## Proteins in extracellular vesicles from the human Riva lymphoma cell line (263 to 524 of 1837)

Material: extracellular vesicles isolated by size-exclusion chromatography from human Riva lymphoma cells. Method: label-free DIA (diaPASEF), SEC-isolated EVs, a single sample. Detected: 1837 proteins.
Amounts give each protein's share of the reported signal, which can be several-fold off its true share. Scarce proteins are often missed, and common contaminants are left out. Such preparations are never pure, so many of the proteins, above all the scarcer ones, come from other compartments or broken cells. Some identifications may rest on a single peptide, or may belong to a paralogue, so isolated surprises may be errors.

263. CCT3 T-complex protein 1 subunit gamma; 0.067%, usual location: cytoplasm
264. DNM2 Dynamin-2; 0.067%, usual location: cytoplasm and cytoskeleton
265. ACOT7 Cytosolic acyl coenzyme A thioester hydrolase; 0.066%, usual location: cytoplasm and cytosol
266. HADH Hydroxyacyl-coenzyme A dehydrogenase, mitochondrial; 0.066%, usual location: mitochondrion
267. DNAJA1 DnaJ homolog subfamily A member 1; 0.066%, usual location: membrane and cytoplasm
268. RPL32 Large ribosomal subunit protein eL32; 0.066%, usual location: cytoplasm
269. FABP5 Fatty acid-binding protein 5; 0.066%, usual location: cytoplasm and nucleus
270. HSPH1 Heat shock protein 105 kDa; 0.066%, usual location: cytoplasm
271. BID BH3-interacting domain death agonist; 0.065%, usual location: cytoplasm and mitochondrion
272. TRIM28 Transcription intermediary factor 1-beta; 0.065%, usual location: nucleus
273. VPS37B Vacuolar protein sorting-associated protein 37B; 0.065%, usual location: late endosome membrane
274. ACADM Medium-chain specific acyl-CoA dehydrogenase, mitochondrial; 0.065%, usual location: mitochondrion
275. RPS4X Small ribosomal subunit protein eS4, X isoform; 0.064%, usual location: cytoplasm and nucleus
276. RELN Reelin; 0.064%, usual location: secreted and extracellular space
277. MYO1C Unconventional myosin-Ic; 0.064%, usual location: cytoplasm and nucleus
278. NASP Nuclear autoantigenic sperm protein; 0.063%, usual location: cytoplasm and nucleus
279. ATP5MG ATP synthase F(0) complex subunit g, mitochondrial; 0.063%, usual location: mitochondrion
280. UVRAG UV radiation resistance-associated gene protein; 0.063%, usual location: late endosome and lysosome
281. CPA3 Mast cell carboxypeptidase A; 0.063%, usual location: cytoplasmic vesicle and secretory vesicle
282. HLA-B HLA class I histocompatibility antigen, B alpha chain; 0.062%, usual location: cell membrane and endoplasmic reticulum
283. LAP3 Cytosol aminopeptidase; 0.062%, usual location: cytoplasm
284. SRSF6 Serine/arginine-rich splicing factor 6; 0.062%, usual location: nucleus
285. XPO1 Exportin-1; 0.062%, usual location: cytoplasm and nucleus
286. G6PD Glucose-6-phosphate 1-dehydrogenase; 0.062%, usual location: cytoplasm and cytosol
287. TYK2 Non-receptor tyrosine-protein kinase TYK2; 0.062%
288. ATP1A1 Sodium/potassium-transporting ATPase subunit alpha-1; 0.062%, usual location: cell membrane and basolateral cell membrane
289. ALDH1L1 Cytosolic 10-formyltetrahydrofolate dehydrogenase; 0.061%, usual location: cytoplasm and cytosol
290. AP1B1 AP-1 complex subunit beta-1; 0.061%, usual location: Golgi and cytoplasmic vesicle
291. ADAM10 Disintegrin and metalloproteinase domain-containing protein 10; 0.06%, usual location: cell membrane and Golgi
292. P0DOX6 Immunoglobulin mu heavy chain; 0.06%, usual location: secreted and cell membrane
293. CAND1 Cullin-associated NEDD8-dissociated protein 1; 0.06%, usual location: cytoplasm and nucleus
294. HNRNPA2B1 Heterogeneous nuclear ribonucleoproteins A2/B1; 0.06%, usual location: nucleus and nucleoplasm
295. LAMP1 Lysosome-associated membrane glycoprotein 1; 0.06%, usual location: lysosome and endosome membrane
296. RUVBL2 RuvB-like 2; 0.059%, usual location: nucleus and nucleoplasm
297. GAPVD1 GTPase-activating protein and VPS9 domain-containing protein 1; 0.059%, usual location: membrane and endosome
298. NME2 Nucleoside diphosphate kinase B; 0.059%, usual location: cytoplasm and cell projection
299. EIF3E Eukaryotic translation initiation factor 3 subunit E; 0.059%, usual location: cytoplasm and nucleus
300. ACAT2 Acetyl-CoA acetyltransferase, cytosolic; 0.058%, usual location: cytoplasm and cytosol
301. VCL Vinculin; 0.058%, usual location: cell membrane and cell junction
302. HSPD1 60 kDa heat shock protein, mitochondrial; 0.058%, usual location: mitochondrion
303. SEPTIN9 Septin-9; 0.058%, usual location: cytoplasm and cytoskeleton
304. PHGDH D-3-phosphoglycerate dehydrogenase; 0.058%
305. RAB2A Ras-related protein Rab-2A; 0.057%, usual location: endoplasmic reticulum and melanosome
306. PGK1 Phosphoglycerate kinase 1; 0.057%, usual location: cytoplasm and cytosol
307. USP7 Ubiquitin carboxyl-terminal hydrolase 7; 0.057%, usual location: nucleus and cytoplasm
308. PRKAR1A cAMP-dependent protein kinase type I-alpha regulatory subunit; 0.056%, usual location: cell membrane
309. AHSA1 Activator of 90 kDa heat shock protein ATPase homolog 1; 0.056%, usual location: cytoplasm and cytosol
310. RPS8 Small ribosomal subunit protein eS8; 0.056%, usual location: cytoplasm and membrane
311. ISYNA1 Inositol-3-phosphate synthase 1; 0.055%, usual location: cytoplasm
312. CEP55 Centrosomal protein of 55 kDa; 0.055%, usual location: cytoplasm and cytoskeleton
313. VCAN Versican core protein; 0.055%, usual location: secreted and extracellular space
314. ZNRF2 E3 ubiquitin-protein ligase ZNRF2; 0.055%, usual location: endosome membrane and lysosome
315. INPPL1 Phosphatidylinositol 3,4,5-trisphosphate 5-phosphatase 2; 0.055%, usual location: cytoplasm and cytosol
316. STXBP2 Syntaxin-binding protein 2; 0.055%
317. MYO1E Unconventional myosin-Ie; 0.055%, usual location: cytoplasm and cytoskeleton
318. VPS25 Vacuolar protein-sorting-associated protein 25; 0.054%, usual location: cytoplasm and endosome membrane
319. SERPINB1 Leukocyte elastase inhibitor; 0.054%, usual location: secreted and cytoplasm
320. FKBP3 Peptidyl-prolyl cis-trans isomerase FKBP3; 0.054%, usual location: nucleus
321. GMFG Glia maturation factor gamma; 0.054%
322. QARS1 Glutamine--tRNA ligase; 0.054%, usual location: cytoplasm and cytosol
323. CORO1A Coronin-1A; 0.054%, usual location: cytoplasm and cytoskeleton
324. LCP1 Plastin-2; 0.054%, usual location: cytoplasm and cytoskeleton
325. VARS1 Valine--tRNA ligase; 0.054%
326. ELAVL1 ELAV-like protein 1; 0.054%, usual location: cytoplasm and nucleus
327. HNRNPH1 Heterogeneous nuclear ribonucleoprotein H; 0.054%, usual location: nucleus and nucleoplasm
328. SFN 14-3-3 protein sigma; 0.054%, usual location: cytoplasm and nucleus
329. TAGLN2 Transgelin-2; 0.054%
330. ECM1 Extracellular matrix protein 1; 0.053%, usual location: secreted and extracellular space
331. PRKDC DNA-dependent protein kinase catalytic subunit; 0.053%, usual location: nucleus and nucleolus
332. AMY1B/AMY1C/AMY1A Alpha-amylase 1B; 0.053%, usual location: secreted
333. DDX39B Spliceosome RNA helicase DDX39B; 0.053%, usual location: nucleus and cytoplasm
334. TFG Protein TFG; 0.053%, usual location: endoplasmic reticulum
335. CCT2 T-complex protein 1 subunit beta; 0.053%, usual location: cytoplasm
336. EPRS1 Bifunctional glutamate/proline--tRNA ligase; 0.053%, usual location: cytoplasm and cytosol
337. APMAP Adipocyte plasma membrane-associated protein; 0.053%, usual location: membrane
338. DPYSL2 Dihydropyrimidinase-related protein 2; 0.053%, usual location: cytoplasm and cytosol
339. RPN1 Dolichyl-diphosphooligosaccharide--protein glycosyltransferase subunit 1; 0.053%, usual location: endoplasmic reticulum and melanosome
340. ALDH16A1 Aldehyde dehydrogenase family 16 member A1; 0.052%
341. ATP1B1 Sodium/potassium-transporting ATPase subunit beta-1; 0.052%, usual location: cell membrane and apical cell membrane
342. RANBP1 Ran-specific GTPase-activating protein; 0.052%
343. HS2ST1 Heparan sulfate 2-O-sulfotransferase 1; 0.052%, usual location: Golgi
344. TNC Tenascin; 0.052%, usual location: secreted and extracellular space
345. COPB1 Coatomer subunit beta; 0.051%, usual location: cytoplasm and Golgi
346. PSMA7 Proteasome subunit alpha type-7; 0.051%, usual location: cytoplasm and nucleus
347. ERBIN Erbin; 0.051%, usual location: cell junction and hemidesmosome
348. LAT2 Linker for activation of T-cells family member 2; 0.051%, usual location: cell membrane
349. PTPRJ Receptor-type tyrosine-protein phosphatase eta; 0.051%, usual location: cell membrane and cell projection
350. PFAS Phosphoribosylformylglycinamidine synthase; 0.05%, usual location: cytoplasm
351. PNP Purine nucleoside phosphorylase; 0.05%, usual location: cytoplasm
352. SHC1 SHC-transforming protein 1; 0.05%, usual location: cytoplasm and cell junction
353. HMGCS1 Hydroxymethylglutaryl-CoA synthase, cytoplasmic; 0.05%, usual location: cytoplasm
354. TSNAX Translin-associated protein X; 0.05%, usual location: cytoplasm and perinuclear region
355. NWD1 NACHT domain- and WD repeat-containing protein 1; 0.05%, usual location: cytoplasm and cytosol
356. NCL Nucleolin; 0.05%, usual location: nucleus and nucleolus
357. SEC23B Protein transport protein Sec23B; 0.049%, usual location: cytoplasmic vesicle and copii-coated vesicle membrane
358. CREG1 Protein CREG1; 0.049%, usual location: secreted
359. TARDBP TAR DNA-binding protein 43; 0.049%, usual location: nucleus and cytoplasm
360. OSMR Oncostatin-M-specific receptor subunit beta; 0.049%, usual location: membrane
361. GNAI2 Guanine nucleotide-binding protein G(i) subunit alpha-2; 0.048%, usual location: cytoplasm and cytoskeleton
362. UBA2 SUMO-activating enzyme subunit 2; 0.048%, usual location: cytoplasm and nucleus
363. TCL1A T-cell leukemia/lymphoma protein 1A; 0.048%, usual location: cytoplasm and nucleus
364. CBL E3 ubiquitin-protein ligase CBL; 0.048%, usual location: cytoplasm and cell membrane
365. ADSL Adenylosuccinate lyase; 0.048%
366. NCSTN Nicastrin; 0.047%, usual location: membrane and cytoplasmic vesicle membrane
367. NIBAN3 Protein Niban 3; 0.047%
368. UCHL1 Ubiquitin carboxyl-terminal hydrolase isozyme L1; 0.047%, usual location: cytoplasm and endoplasmic reticulum
369. RABL6 Rab-like protein 6; 0.047%, usual location: cytoplasm and nucleus
370. PSMC1 26S proteasome regulatory subunit 4; 0.047%, usual location: cytoplasm and nucleus
371. BLMH Bleomycin hydrolase; 0.046%, usual location: cytoplasm and cytoplasmic granule
372. RPS27A Ubiquitin-ribosomal protein eS31 fusion protein; 0.046%, usual location: cytoplasm and nucleus
373. RASAL3 RAS protein activator like-3; 0.046%, usual location: cytoplasm and cell cortex
374. YWHAQ 14-3-3 protein theta; 0.046%, usual location: cytoplasm
375. CAPN5 Calpain-5; 0.046%
376. PABPN1 Polyadenylate-binding protein 2; 0.046%, usual location: nucleus and cytoplasm
377. RIPOR1 Rho family-interacting cell polarization regulator 1; 0.046%, usual location: cytoplasm and Golgi
378. MACROH2A1 Core histone macro-H2A.1; 0.045%, usual location: nucleus and chromosome
379. PTPRG Receptor-type tyrosine-protein phosphatase gamma; 0.045%, usual location: membrane
380. PBDC1 Protein PBDC1; 0.045%
381. MYL6 Myosin light polypeptide 6; 0.045%
382. ENTPD1 Ectonucleoside triphosphate diphosphohydrolase 1; 0.045%, usual location: membrane and caveola
383. CD38 ADP-ribosyl cyclase/cyclic ADP-ribose hydrolase 1; 0.045%, usual location: cell surface and membrane
384. EIF4H Eukaryotic translation initiation factor 4H; 0.045%, usual location: cytoplasm and perinuclear region
385. PSMA6 Proteasome subunit alpha type-6; 0.045%, usual location: cytoplasm and nucleus
386. ALOXE3 Hydroperoxide isomerase ALOXE3; 0.045%, usual location: cytoplasm
387. EIF4A3 Eukaryotic initiation factor 4A-III; 0.044%, usual location: nucleus and cytoplasm
388. EIF3B Eukaryotic translation initiation factor 3 subunit B; 0.044%, usual location: cytoplasm and stress granule
389. RPS15A Small ribosomal subunit protein uS8; 0.044%, usual location: cytoplasm and nucleus
390. DPYS Dihydropyrimidinase; 0.044%
391. HSPA4 Heat shock 70 kDa protein 4; 0.044%, usual location: cytoplasm
392. S100A13 Protein S100-A13; 0.044%, usual location: cytoplasm and secreted
393. CNDP2 Cytosolic non-specific dipeptidase; 0.044%, usual location: cytoplasm
394. PRDX2 Peroxiredoxin-2; 0.044%, usual location: cytoplasm
395. FARSA Phenylalanine--tRNA ligase alpha subunit; 0.043%, usual location: cytoplasm
396. PLIN3 Perilipin-3; 0.043%, usual location: lipid droplet and endosome membrane
397. RPL13A Large ribosomal subunit protein uL13; 0.043%, usual location: cytoplasm
398. YBX1 Y-box-binding protein 1; 0.043%, usual location: cytoplasm and nucleus
399. HPCAL1 Hippocalcin-like protein 1; 0.043%, usual location: membrane
400. DCBLD2 Discoidin, CUB and LCCL domain-containing protein 2; 0.043%, usual location: membrane
401. MDH2 Malate dehydrogenase, mitochondrial; 0.042%, usual location: mitochondrion
402. ARPC1B Actin-related protein 2/3 complex subunit 1B; 0.042%, usual location: cytoplasm and cytoskeleton
403. PPP1CC Serine/threonine-protein phosphatase PP1-gamma catalytic subunit; 0.041%, usual location: cytoplasm and nucleus
404. MAGOHB Protein mago nashi homolog 2; 0.041%, usual location: nucleus
405. NPM1 Nucleophosmin; 0.041%, usual location: nucleus and nucleolus
406. PARP1 Poly [ADP-ribose] polymerase 1; 0.041%, usual location: chromosome and nucleus
407. RPS5 Small ribosomal subunit protein uS7; 0.041%, usual location: cytoplasm and nucleus
408. AARS1 Alanine--tRNA ligase, cytoplasmic; 0.041%, usual location: cytoplasm and nucleus
409. ATG3 Ubiquitin-like-conjugating enzyme ATG3; 0.041%, usual location: cytoplasm
410. SNX6 Sorting nexin-6; 0.041%, usual location: early endosome and early endosome membrane
411. PTPN6 Tyrosine-protein phosphatase non-receptor type 6; 0.041%, usual location: cytoplasm and nucleus
412. FYN Tyrosine-protein kinase Fyn; 0.04%, usual location: cytoplasm and nucleus
413. ARPC3 Actin-related protein 2/3 complex subunit 3; 0.04%, usual location: cytoplasm and cytoskeleton
414. ACAN Aggrecan core protein; 0.04%, usual location: secreted and extracellular space
415. TAOK1 Serine/threonine-protein kinase TAO1; 0.04%, usual location: cytoplasm
416. FHL1 Four and a half LIM domains protein 1; 0.04%, usual location: cytoplasm and nucleus
417. XPNPEP1 Xaa-Pro aminopeptidase 1; 0.04%, usual location: cytoplasm and cytosol
418. ATP5F1B ATP synthase F(1) complex subunit beta, mitochondrial; 0.04%, usual location: mitochondrion
419. ASMTL Probable bifunctional dTTP/UTP pyrophosphatase/methyltransferase protein; 0.039%
420. RALB Ras-related protein Ral-B; 0.039%, usual location: cell membrane and midbody
421. NAP1L1 Nucleosome assembly protein 1-like 1; 0.039%, usual location: nucleus and melanosome
422. ARHGEF7 Rho guanine nucleotide exchange factor 7; 0.039%, usual location: cell junction and focal adhesion
423. NOL9 Polynucleotide 5'-hydroxyl-kinase NOL9; 0.039%, usual location: nucleus and nucleolus
424. IDH1 Isocitrate dehydrogenase [NADP] cytoplasmic; 0.039%, usual location: cytoplasm and cytosol
425. YWHAE 14-3-3 protein epsilon; 0.039%, usual location: nucleus and cytoplasm
426. F11R Junctional adhesion molecule A; 0.039%, usual location: cell junction and tight junction
427. CNN2 Calponin-2; 0.039%
428. PRMT1 Protein arginine N-methyltransferase 1; 0.039%, usual location: nucleus and nucleoplasm
429. RAB35 Ras-related protein Rab-35; 0.039%, usual location: cell membrane and membrane
430. DNAJC9 DnaJ homolog subfamily C member 9; 0.038%, usual location: nucleus and cytoplasm
431. CDC37 Hsp90 co-chaperone Cdc37; 0.038%, usual location: cytoplasm
432. SSC5D Soluble scavenger receptor cysteine-rich domain-containing protein SSC5D; 0.038%, usual location: secreted and cytoplasm
433. LSM4 U6 snRNA-associated Sm-like protein LSm4; 0.038%, usual location: nucleus
434. ILF3 Interleukin enhancer-binding factor 3; 0.038%, usual location: nucleus and nucleolus
435. HNRNPR Heterogeneous nuclear ribonucleoprotein R; 0.038%, usual location: nucleus and microsome
436. BTK Tyrosine-protein kinase BTK; 0.038%, usual location: cytoplasm and cell membrane
437. FAP Prolyl endopeptidase FAP; 0.037%, usual location: cell surface and cell membrane
438. SNRPA1 U2 small nuclear ribonucleoprotein A'; 0.037%, usual location: nucleus
439. LRPPRC Leucine-rich PPR motif-containing protein, mitochondrial; 0.037%, usual location: mitochondrion and nucleus
440. BSG Basigin; 0.037%, usual location: melanosome and cell membrane
441. GNAS Guanine nucleotide-binding protein G(s) subunit alpha isoforms short; 0.037%, usual location: cell membrane
442. ANXA7 Annexin A7; 0.037%
443. RABGAP1L Rab GTPase-activating protein 1-like; 0.037%, usual location: cytoplasmic vesicle and early endosome
444. PARP4 Protein mono-ADP-ribosyltransferase PARP4; 0.037%, usual location: cytoplasm and nucleus
445. RPL7 Large ribosomal subunit protein uL30; 0.037%, usual location: cytoplasm
446. LYZ Lysozyme C; 0.037%, usual location: secreted
447. NEO1 Neogenin; 0.036%, usual location: cell membrane
448. SNRNP200 U5 small nuclear ribonucleoprotein 200 kDa helicase; 0.036%, usual location: nucleus
449. TSPAN2 Tetraspanin-2; 0.036%, usual location: membrane
450. HSP90B1 Endoplasmin; 0.036%, usual location: endoplasmic reticulum and sarcoplasmic reticulum lumen
451. PPA1 Inorganic pyrophosphatase; 0.036%, usual location: cytoplasm
452. GOT1 Aspartate aminotransferase, cytoplasmic; 0.036%, usual location: cytoplasm
453. UBE2N Ubiquitin-conjugating enzyme E2 N; 0.036%, usual location: nucleus and cytoplasm
454. PIGR Polymeric immunoglobulin receptor; 0.036%, usual location: cell membrane and secreted
455. RACK1 Small ribosomal subunit protein RACK1; 0.036%, usual location: cell membrane and cytoplasm
456. PFKL ATP-dependent 6-phosphofructokinase, liver type; 0.036%, usual location: cytoplasm
457. GSTM1 Glutathione S-transferase Mu 1; 0.036%, usual location: cytoplasm
458. MTCL3 Microtubule cross-linking factor 3; 0.036%, usual location: membrane
459. RPL17 Large ribosomal subunit protein uL22; 0.036%, usual location: cytoplasm
460. CAD Multifunctional protein CAD; 0.036%, usual location: cytoplasm and nucleus
461. TNK2 Activated CDC42 kinase 1; 0.035%, usual location: cell membrane and nucleus
462. ILK Scaffold protein ILK; 0.035%, usual location: cell junction and focal adhesion
463. PSME1 Proteasome activator complex subunit 1; 0.035%
464. CKAP4 Cytoskeleton-associated protein 4; 0.035%, usual location: endoplasmic reticulum and cell membrane
465. CD70 CD70 antigen; 0.035%, usual location: cell membrane
466. ENPP4 Bis(5'-adenosyl)-triphosphatase ENPP4; 0.035%, usual location: cell membrane
467. UBA5 Ubiquitin-like modifier-activating enzyme 5; 0.035%, usual location: cytoplasm and nucleus
468. VPS35 Vacuolar protein sorting-associated protein 35; 0.035%, usual location: cytoplasm and membrane
469. PYGM Glycogen phosphorylase, muscle form; 0.035%
470. DIP2A Disco-interacting protein 2 homolog A; 0.035%, usual location: cell membrane and mitochondrion
471. EPPK1 Epiplakin; 0.034%, usual location: cytoplasm and cytoskeleton
472. PSMC3 26S proteasome regulatory subunit 6A; 0.034%, usual location: cytoplasm and nucleus
473. PARK7 Parkinson disease protein 7; 0.034%, usual location: cell membrane and cytoplasm
474. ARG1 Arginase-1; 0.034%, usual location: cytoplasm and cytoplasmic granule
475. RAB1A Ras-related protein Rab-1A; 0.034%, usual location: Golgi and endoplasmic reticulum
476. STAM2 Signal transducing adapter molecule 2; 0.034%, usual location: cytoplasm and early endosome membrane
477. CCT5 T-complex protein 1 subunit epsilon; 0.034%, usual location: cytoplasm and cytoskeleton
478. RGS19 Regulator of G-protein signaling 19; 0.034%, usual location: membrane
479. PRPS1 Ribose-phosphate pyrophosphokinase 1; 0.033%
480. BGN Biglycan; 0.033%, usual location: secreted and extracellular space
481. TEX10 Testis-expressed protein 10; 0.033%, usual location: nucleus and nucleoplasm
482. RACGAP1 Rac GTPase-activating protein 1; 0.033%, usual location: nucleus and cytoplasm
483. PSMA4 Proteasome subunit alpha type-4; 0.033%, usual location: cytoplasm and nucleus
484. ARCN1 Coatomer subunit delta; 0.033%, usual location: cytoplasm and Golgi
485. LMNB1 Lamin-B1; 0.033%, usual location: nucleus
486. GRK2 Beta-adrenergic receptor kinase 1; 0.033%, usual location: cytoplasm and cell membrane
487. RPL15 Large ribosomal subunit protein eL15; 0.032%, usual location: cytoplasm
488. ALDOC Fructose-bisphosphate aldolase C; 0.032%
489. CFH Complement factor H; 0.032%, usual location: secreted
490. PFDN5 Prefoldin subunit 5; 0.032%, usual location: nucleus and cytoplasm
491. SARS1 Serine--tRNA ligase, cytoplasmic; 0.032%, usual location: cytoplasm and nucleus
492. ACTR1A Alpha-centractin; 0.032%, usual location: cytoplasm and cytoskeleton
493. USP5 Ubiquitin carboxyl-terminal hydrolase 5; 0.032%, usual location: cytoplasm and stress granule
494. ITGB3 Integrin beta-3; 0.031%, usual location: cell membrane and cell projection
495. BASP1 Brain acid soluble protein 1; 0.031%, usual location: cell membrane and cell projection
496. PFKP ATP-dependent 6-phosphofructokinase, platelet type; 0.031%, usual location: cytoplasm
497. GSTM2 Glutathione S-transferase Mu 2; 0.031%, usual location: cytoplasm
498. RPS10 Small ribosomal subunit protein eS10; 0.031%, usual location: cytoplasm and nucleus
499. STK4 Serine/threonine-protein kinase 4; 0.031%, usual location: cytoplasm and nucleus
500. UBR4 E3 ubiquitin-protein ligase UBR4; 0.031%, usual location: cytoplasm and cytoskeleton
501. GLG1 Golgi apparatus protein 1; 0.031%, usual location: Golgi and cytoplasm
502. NADSYN1 Glutamine-dependent NAD(+) synthetase; 0.031%
503. ADRM1 Proteasomal ubiquitin receptor ADRM1; 0.031%, usual location: cytoplasm and nucleus
504. PPP2R2A Serine/threonine-protein phosphatase 2A 55 kDa regulatory subunit B alpha isoform; 0.031%
505. CHMP2A Charged multivesicular body protein 2a; 0.031%, usual location: late endosome membrane and nucleus
506. PTPN11 Tyrosine-protein phosphatase non-receptor type 11; 0.031%, usual location: cytoplasm and nucleus
507. KPNB1 Importin subunit beta-1; 0.031%, usual location: cytoplasm and nucleus
508. LAMTOR2 Ragulator complex protein LAMTOR2; 0.031%, usual location: late endosome membrane and lysosome
509. ZDHHC20 Palmitoyltransferase ZDHHC20; 0.031%, usual location: Golgi and cell membrane
510. PSD4 PH and SEC7 domain-containing protein 4; 0.03%, usual location: cell membrane and cell projection
511. CAPZA2 F-actin-capping protein subunit alpha-2; 0.03%
512. NGLY1 Peptide-N(4)-(N-acetyl-beta-glucosaminyl)asparagine amidase; 0.03%, usual location: cytoplasm
513. COTL1 Coactosin-like protein; 0.03%, usual location: cytoplasm and cytoskeleton
514. EIF2A Eukaryotic translation initiation factor 2A; 0.03%
515. FUBP1 Far upstream element-binding protein 1; 0.03%, usual location: nucleus
516. HNRNPD Heterogeneous nuclear ribonucleoprotein D0; 0.03%, usual location: nucleus and cytoplasm
517. CSNK2B Casein kinase II subunit beta; 0.03%, usual location: nucleus
518. ZG16B Pancreatic adenocarcinoma up-regulated factor; 0.03%, usual location: secreted and cytoplasm
519. H3-3A Histone H3.3; 0.03%, usual location: nucleus and chromosome
520. KIDINS220 Kinase D-interacting substrate of 220 kDa; 0.03%, usual location: membrane and late endosome
521. SH3BGRL Adapter SH3BGRL; 0.03%, usual location: cytoplasm and cytosol
522. TXNDC17 Thioredoxin domain-containing protein 17; 0.03%, usual location: cytoplasm
523. PEPD Xaa-Pro dipeptidase; 0.03%
524. MCM3 DNA replication licensing factor MCM3; 0.029%, usual location: nucleus and chromosome